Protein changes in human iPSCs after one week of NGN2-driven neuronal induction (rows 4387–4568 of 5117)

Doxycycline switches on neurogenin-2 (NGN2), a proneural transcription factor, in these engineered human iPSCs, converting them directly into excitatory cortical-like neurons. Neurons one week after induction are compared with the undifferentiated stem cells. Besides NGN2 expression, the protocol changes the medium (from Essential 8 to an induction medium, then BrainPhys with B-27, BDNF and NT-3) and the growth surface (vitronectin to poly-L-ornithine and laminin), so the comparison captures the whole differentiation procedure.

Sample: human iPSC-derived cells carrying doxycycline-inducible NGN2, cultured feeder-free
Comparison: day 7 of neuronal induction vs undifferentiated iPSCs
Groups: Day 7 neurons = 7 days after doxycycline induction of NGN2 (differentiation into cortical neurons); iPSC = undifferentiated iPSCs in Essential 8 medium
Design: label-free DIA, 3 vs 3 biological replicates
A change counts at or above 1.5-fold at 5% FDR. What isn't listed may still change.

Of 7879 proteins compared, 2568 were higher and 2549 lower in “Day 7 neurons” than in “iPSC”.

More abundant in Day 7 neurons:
Gene	Accession	Protein name	Fold	q
CHMP3	Q9Y3E7	Charged multivesicular body protein 3	1.8-fold	0.0001
MMAB	Q96EY8	Corrinoid adenosyltransferase MMAB	1.8-fold	1e-06
EPHA4	P54764	Ephrin type-A receptor 4	1.8-fold	0.0001
POLB	P06746	DNA polymerase beta	1.8-fold	2e-06
WDR25	Q64LD2	WD repeat-containing protein 25	1.8-fold	0.0009
ATP5PD	O75947	ATP synthase peripheral stalk subunit d, mitochondrial	1.8-fold	7e-06
GOT1	P17174	Aspartate aminotransferase, cytoplasmic	1.8-fold	5e-06
NDUFAF4	Q9P032	NADH dehydrogenase [ubiquinone] 1 alpha subcomplex assembly factor 4	1.8-fold	3e-07
NDUFA13	Q9P0J0	NADH dehydrogenase [ubiquinone] 1 alpha subcomplex subunit 13	1.8-fold	3e-07
JUND	P17535	Transcription factor JunD	1.8-fold	0.0006
MTFMT	Q96DP5	Methionyl-tRNA formyltransferase, mitochondrial	1.8-fold	0.0002
CERK	Q8TCT0	Ceramide kinase	1.8-fold	0.0006
ATAD1	Q8NBU5	Outer mitochondrial transmembrane helix translocase	1.8-fold	5e-06
RAB33A	Q14088	Ras-related protein Rab-33A	1.8-fold	0.01
KLHL11	Q9NVR0	Kelch-like protein 11	1.8-fold	2e-05
TMEM106B	Q9NUM4	Transmembrane protein 106B	1.8-fold	0.0003
QDPR	P09417	Dihydropteridine reductase	1.8-fold	1e-05
ERP44	Q9BS26	Endoplasmic reticulum resident protein 44	1.8-fold	2e-07
SIRT3	Q9NTG7	NAD-dependent protein deacetylase sirtuin-3, mitochondrial	1.8-fold	0.0001
CHST12	Q9NRB3	Carbohydrate sulfotransferase 12	1.8-fold	0.02
NDUFB10	O96000	NADH dehydrogenase [ubiquinone] 1 beta subcomplex subunit 10	1.8-fold	5e-05
GAPVD1	Q14C86	GTPase-activating protein and VPS9 domain-containing protein 1	1.8-fold	1e-06
BRF1	Q92994	Transcription factor IIIB 90 kDa subunit	1.8-fold	0.0003
ZDHHC17	Q8IUH5	Palmitoyltransferase ZDHHC17	1.8-fold	2e-05
NDUFA6	P56556	NADH dehydrogenase [ubiquinone] 1 alpha subcomplex subunit 6	1.8-fold	1e-06
NIT2	Q9NQR4	Omega-amidase NIT2	1.8-fold	1e-05
WARS1	P23381	Tryptophan--tRNA ligase, cytoplasmic	1.8-fold	7e-06
ACAD9	Q9H845	Complex I assembly factor ACAD9, mitochondrial	1.8-fold	2e-06
C11orf54	Q9H0W9	Ester hydrolase C11orf54	1.8-fold	9e-06
RABGAP1L	Q5R372	Rab GTPase-activating protein 1-like	1.8-fold	3e-05
CIAO3	Q9H6Q4	Cytosolic iron-sulfur assembly component 3	1.7-fold	0.0009
VPS35	Q96QK1	Vacuolar protein sorting-associated protein 35	1.7-fold	2e-06
ZBTB48	P10074	Zinc finger and BTB domain-containing protein 48	1.7-fold	0.002
RNF146	Q9NTX7	E3 ubiquitin-protein ligase RNF146	1.7-fold	0.0003
CLPP	Q16740	ATP-dependent Clp protease proteolytic subunit, mitochondrial	1.7-fold	3e-05
LARGE1	O95461	Xylosyl- and glucuronyltransferase LARGE1	1.7-fold	0.003
NCDN	Q9UBB6	Neurochondrin	1.7-fold	5e-07
GFM2	Q969S9	Ribosome-releasing factor 2, mitochondrial	1.7-fold	1e-05
HUWE1	Q7Z6Z7	E3 ubiquitin-protein ligase HUWE1	1.7-fold	4e-07
TXN2	Q99757	Thioredoxin, mitochondrial	1.7-fold	7e-06
VWA5A	O00534	von Willebrand factor A domain-containing protein 5A	1.7-fold	2e-05
PDHA1	P08559	Pyruvate dehydrogenase E1 component subunit alpha, somatic form, mitochondrial	1.7-fold	4e-07
PIP4K2A	P48426	Phosphatidylinositol 5-phosphate 4-kinase type-2 alpha	1.7-fold	8e-06
SRI	P30626	Sorcin	1.7-fold	6e-06
ZFX	P17010	Zinc finger X-chromosomal protein	1.7-fold	0.0009
IDH3A	P50213	Isocitrate dehydrogenase [NAD] subunit alpha, mitochondrial	1.7-fold	6e-07
TUT7	Q5VYS8	Terminal uridylyltransferase 7	1.7-fold	1e-05
AP4B1	Q9Y6B7	AP-4 complex subunit beta-1	1.7-fold	2e-05
VPS4A	Q9UN37	Vacuolar protein sorting-associated protein 4A	1.7-fold	1e-06
C2CD5	Q86YS7	C2 domain-containing protein 5	1.7-fold	3e-06
RAB31	Q13636	Ras-related protein Rab-31	1.7-fold	4e-05
MYH7/MYH6	P12883	Myosin-7	1.7-fold	0.02
RFX3	P48380	Transcription factor RFX3	1.7-fold	6e-06
LRRC14	Q15048	Leucine-rich repeat-containing protein 14	1.7-fold	3e-05
LYPLAL1	Q5VWZ2	Lysophospholipase-like protein 1	1.7-fold	1e-06
CSK	P41240	Tyrosine-protein kinase CSK	1.7-fold	9e-07
KYAT1	Q16773	Kynurenine--oxoglutarate transaminase 1	1.7-fold	0.0001
SLC25A12	O75746	Electrogenic aspartate/glutamate antiporter SLC25A12, mitochondrial	1.7-fold	2e-06
TAOK1	Q7L7X3	Serine/threonine-protein kinase TAO1	1.7-fold	1e-05
UPRT	Q96BW1	Uracil phosphoribosyltransferase homolog	1.7-fold	6e-06
PTGR1	Q14914	Prostaglandin reductase 1	1.7-fold	3e-06
PRTFDC1	Q9NRG1	Phosphoribosyltransferase domain-containing protein 1	1.7-fold	0.003
HADHB	P55084	Trifunctional enzyme subunit beta, mitochondrial	1.7-fold	1e-06
CS	O75390	Citrate synthase, mitochondrial	1.7-fold	5e-07
MIF4GD	A9UHW6	MIF4G domain-containing protein	1.7-fold	7e-05
SNX14	Q9Y5W7	Sorting nexin-14	1.7-fold	0.001
VDAC1	P21796	Non-selective voltage-gated ion channel VDAC1	1.7-fold	1e-06
PRXL2B	Q8TBF2	Prostamide/prostaglandin F synthase	1.7-fold	2e-05
TLE5	Q08117	TLE family member 5	1.7-fold	0.001
GLOD4	Q9HC38	Glyoxalase domain-containing protein 4	1.7-fold	7e-07
DCAKD	Q8WVC6	Dephospho-CoA kinase domain-containing protein	1.7-fold	4e-06
SVIL	O95425	Supervillin	1.7-fold	1e-05
GARRE1	O15063	Granule associated Rac and RHOG effector protein 1	1.7-fold	0.0003
SLC7A5	Q01650	Large neutral amino acids transporter small subunit 1	1.7-fold	3e-06
UBE2M	P61081	NEDD8-conjugating enzyme Ubc12	1.7-fold	6e-06
MT-CO3	P00414	Cytochrome c oxidase subunit 3	1.7-fold	0.0004
PRKAB2	O43741	5'-AMP-activated protein kinase subunit beta-2	1.7-fold	0.002
PPP1R16A	Q96I34	Protein phosphatase 1 regulatory subunit 16A	1.7-fold	0.01
PREB	Q9HCU5	Guanine nucleotide-exchange factor SEC12	1.7-fold	1e-05
CARMIL2	Q6F5E8	Capping protein, Arp2/3 and myosin-I linker protein 2	1.7-fold	0.0001
FKBP2	P26885	Peptidyl-prolyl cis-trans isomerase FKBP2	1.7-fold	2e-06
NCKAP5L	Q9HCH0	Nck-associated protein 5-like	1.7-fold	0.002
OGT	O15294	UDP-N-acetylglucosamine--peptide N-acetylglucosaminyltransferase 110 kDa subunit	1.7-fold	9e-07
NDUFS4	O43181	NADH dehydrogenase [ubiquinone] iron-sulfur protein 4, mitochondrial	1.7-fold	0.0005
HINT1	P49773	Adenosine 5'-monophosphoramidase HINT1	1.7-fold	2e-05
ATOX1	O00244	Copper transport protein ATOX1	1.7-fold	1e-06
OXNAD1	Q96HP4	Oxidoreductase NAD-binding domain-containing protein 1	1.7-fold	0.0005
PSEN1	P49768	Presenilin-1	1.7-fold	0.0004
FBXW9	Q5XUX1	F-box/WD repeat-containing protein 9	1.7-fold	0.009
LPAR2	Q9HBW0	Lysophosphatidic acid receptor 2	1.7-fold	0.0001
AARS1	P49588	Alanine--tRNA ligase, cytoplasmic	1.7-fold	8e-07

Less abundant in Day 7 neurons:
Gene	Accession	Protein	Fold	q
BRI3BP	Q8WY22	BRI3-binding protein	1.7-fold	0.0002
RBM42	Q9BTD8	RNA-binding protein 42	1.7-fold	4e-06
PBDC1	Q9BVG4	Protein PBDC1	1.7-fold	2e-05
ZMAT2	Q96NC0	Zinc finger matrin-type protein 2	1.7-fold	0.0005
PIR	O00625	Pirin	1.7-fold	2e-05
TSN	Q15631	Translin	1.7-fold	2e-05
RPL35A	P18077	Large ribosomal subunit protein eL33	1.7-fold	3e-06
COL26A1	Q96A83	Collagen alpha-1(XXVI) chain	1.7-fold	5e-05
FASTKD3	Q14CZ7	FAST kinase domain-containing protein 3, mitochondrial	1.7-fold	0.008
NUP35	Q8NFH5	Nucleoporin NUP35	1.7-fold	8e-06
DHRSX	Q8N5I4	Polyprenol dehydrogenase	1.7-fold	7e-05
GEMIN4	P57678	Gem-associated protein 4	1.7-fold	8e-07
HMGB3	O15347	High mobility group protein B3	1.7-fold	9e-05
CHCHD4	Q8N4Q1	Mitochondrial intermembrane space import and assembly protein 40	1.7-fold	2e-05
PHF6	Q8IWS0	PHD finger protein 6	1.7-fold	4e-06
YEATS4	O95619	YEATS domain-containing protein 4	1.7-fold	6e-06
RSF1	Q96T23	Remodeling and spacing factor 1	1.7-fold	9e-07
SPEN	Q96T58	Msx2-interacting protein	1.7-fold	2e-05
NELFA	Q9H3P2	Negative elongation factor A	1.7-fold	8e-05
QARS1	P47897	Glutamine--tRNA ligase	1.7-fold	4e-07
EIF3D	O15371	Eukaryotic translation initiation factor 3 subunit D	1.7-fold	4e-06
USF2	Q15853	Upstream stimulatory factor 2	1.7-fold	0.0003
RPL21	P46778	Large ribosomal subunit protein eL21	1.7-fold	1e-05
GNG12	Q9UBI6	Guanine nucleotide-binding protein G(I)/G(S)/G(O) subunit gamma-12	1.7-fold	0.0003
STRAP	Q9Y3F4	Serine-threonine kinase receptor-associated protein	1.7-fold	1e-06
CHSY1	Q86X52	Chondroitin sulfate synthase 1	1.7-fold	0.0001
TSEN34	Q9BSV6	tRNA-splicing endonuclease subunit Sen34	1.7-fold	0.0003
DKC1	O60832	H/ACA ribonucleoprotein complex subunit DKC1	1.7-fold	5e-07
CHD7	Q9P2D1	Chromodomain-helicase-DNA-binding protein 7	1.7-fold	5e-06
ANAPC5	Q9UJX4	Anaphase-promoting complex subunit 5	1.7-fold	4e-06
CDK13	Q14004	Cyclin-dependent kinase 13	1.7-fold	2e-05
PPP4C	P60510	Serine/threonine-protein phosphatase 4 catalytic subunit	1.7-fold	2e-06
TP53BP2	Q13625	Apoptosis-stimulating of p53 protein 2	1.7-fold	7e-06
RPS14	P62263	Small ribosomal subunit protein uS11	1.7-fold	2e-06
PRMT1	Q99873	Protein arginine N-methyltransferase 1	1.7-fold	3e-06
STX18	Q9P2W9	Syntaxin-18	1.7-fold	2e-05
DGCR8	Q8WYQ5	Microprocessor complex subunit DGCR8	1.7-fold	3e-05
NSD2	O96028	Histone-lysine N-methyltransferase NSD2	1.7-fold	1e-05
PRPF40A	O75400	Pre-mRNA-processing factor 40 homolog A	1.7-fold	3e-06
UROD	P06132	Uroporphyrinogen decarboxylase	1.7-fold	7e-05
ILRUN	Q9H6K1	Protein ILRUN	1.7-fold	0.003
HSPA14	Q0VDF9	Heat shock 70 kDa protein 14	1.7-fold	8e-07
GEMIN2	O14893	Gem-associated protein 2	1.7-fold	2e-05
NUP214	P35658	Nuclear pore complex protein Nup214	1.7-fold	1e-06
PCBP1	Q15365	Poly(rC)-binding protein 1	1.7-fold	7e-06
NSMCE4A	Q9NXX6	Non-structural maintenance of chromosomes element 4 homolog A	1.7-fold	6e-05
TARS2	Q9BW92	Threonine--tRNA ligase, mitochondrial	1.7-fold	0.0002
ABRACL	Q9P1F3	Costars family protein ABRACL	1.7-fold	7e-05
HAUS3	Q68CZ6	HAUS augmin-like complex subunit 3	1.7-fold	0.02
PTRH2	Q9Y3E5	Peptidyl-tRNA hydrolase 2, mitochondrial	1.7-fold	6e-05
GOLGA5	Q8TBA6	Golgin subfamily A member 5	1.7-fold	7e-06
NUMB	P49757	Protein numb homolog	1.7-fold	3e-05
ATAD3B	Q5T9A4	ATPase family AAA domain-containing protein 3B	1.7-fold	1e-05
GSKIP	Q9P0R6	GSK3B-interacting protein	1.7-fold	3e-05
CNOT2	Q9NZN8	CCR4-NOT transcription complex subunit 2	1.7-fold	4e-06
PWP1	Q13610	Periodic tryptophan protein 1 homolog	1.7-fold	2e-06
HLA-B	P01889	HLA class I histocompatibility antigen, B alpha chain	1.7-fold	3e-05
MAK16	Q9BXY0	Protein MAK16 homolog	1.7-fold	5e-05
CDKN2A	P42771	Cyclin-dependent kinase inhibitor 2A	1.6-fold	0.006
YES1	P07947	Tyrosine-protein kinase Yes	1.6-fold	1e-05
MTPAP	Q9NVV4	Poly(A) RNA polymerase, mitochondrial	1.6-fold	2e-05
GATC	O43716	Glutamyl-tRNA(Gln) amidotransferase subunit C, mitochondrial	1.6-fold	2e-05
DVL2	O14641	Segment polarity protein dishevelled homolog DVL-2	1.6-fold	2e-05
PFAS	O15067	Phosphoribosylformylglycinamidine synthase	1.6-fold	4e-06
MRPL52	Q86TS9	Large ribosomal subunit protein mL52	1.6-fold	8e-05
PIH1D1	Q9NWS0	PIH1 domain-containing protein 1	1.6-fold	2e-05
ELF2	Q15723	ETS-related transcription factor Elf-2	1.6-fold	0.0003
ZW10	O43264	Centromere/kinetochore protein zw10 homolog	1.6-fold	1e-05
GORAB	Q5T7V8	RAB6-interacting golgin	1.6-fold	0.005
CACYBP	Q9HB71	Calcyclin-binding protein	1.6-fold	2e-06
THRAP3	Q9Y2W1	Thyroid hormone receptor-associated protein 3	1.6-fold	4e-07
TIMM23	O14925	Mitochondrial import inner membrane translocase subunit Tim23	1.6-fold	2e-05
METTL16	Q86W50	RNA N(6)-adenosine-methyltransferase METTL16	1.6-fold	5e-06
PLXDC2	Q6UX71	Plexin domain-containing protein 2	1.6-fold	0.003
DDRGK1	Q96HY6	DDRGK domain-containing protein 1	1.6-fold	6e-05
GPATCH8	Q9UKJ3	G patch domain-containing protein 8	1.6-fold	3e-05
SET	Q01105	Protein SET	1.6-fold	4e-05
TBL1XR1	Q9BZK7	F-box-like/WD repeat-containing protein TBL1XR1	1.6-fold	5e-05
ETF1	P62495	Eukaryotic peptide chain release factor subunit 1	1.6-fold	1e-05
PCGF2	P35227	Polycomb group RING finger protein 2	1.6-fold	0.001
UHRF2	Q96PU4	E3 ubiquitin-protein ligase UHRF2	1.6-fold	9e-06
KLHDC4	Q8TBB5	Kelch domain-containing protein 4	1.6-fold	5e-05
PNISR	Q8TF01	Arginine/serine-rich protein PNISR	1.6-fold	0.0001
TBRG4	Q969Z0	FAST kinase domain-containing protein 4	1.6-fold	7e-06
TOX4	O94842	TOX high mobility group box family member 4	1.6-fold	3e-05
TNRC6B	Q9UPQ9	Trinucleotide repeat-containing gene 6B protein	1.6-fold	4e-05
PROSER1	Q86XN7	Proline and serine-rich protein 1	1.6-fold	0.0002
ARMCX2	Q7L311	Armadillo repeat-containing X-linked protein 2	1.6-fold	6e-05
TCF20	Q9UGU0	Transcription factor 20	1.6-fold	4e-05
DMD	P11532	Dystrophin	1.6-fold	0.003
MYD88	Q99836	Myeloid differentiation primary response protein MyD88	1.6-fold	0.0001